**Macaca fascicularis Actin-related protein 2/3 complex subunit (EGM_12378) [A0A2K5WSY0]**

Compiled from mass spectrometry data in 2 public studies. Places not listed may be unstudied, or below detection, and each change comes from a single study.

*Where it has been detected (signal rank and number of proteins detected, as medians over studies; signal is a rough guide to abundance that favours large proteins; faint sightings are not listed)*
* spinal cord: no. 1400 of 5200 (1 study)
* liver: no. 1600 of 4300 (1 study)
* cerebral cortex: no. 2400 of 5300 (1 study)